Enkurin domain-containing protein (TCDM_01047), Trypanosoma cruzi [V5DS69]

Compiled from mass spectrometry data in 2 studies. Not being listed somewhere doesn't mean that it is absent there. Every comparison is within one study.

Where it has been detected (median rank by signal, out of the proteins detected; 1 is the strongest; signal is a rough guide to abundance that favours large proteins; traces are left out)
* cultured cells; #1700 of 3400 (2 studies, 1500 to 1800)
* cultured cells (Trypanosoma cruzi with Rattus norvegicus); #1900 of 3100 (1 study)

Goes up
* Trypanosoma cruzi Sylvio X10 metacyclic trypomastigotes purified from culture vs Trypanosoma cruzi Sylvio X10 epimastigotes from axenic culture | metacyclic trypomastigotes vs epimastigotes | 3.3× (n=4)
* Trypanosoma cruzi Sylvio X10 cell culture-derived trypomastigotes from infected H9-C2 cardiomyocyte cultures vs Trypanosoma cruzi Sylvio X10 epimastigotes from axenic culture | cell-derived trypomastigotes vs epimastigotes | 1.8× (n=4)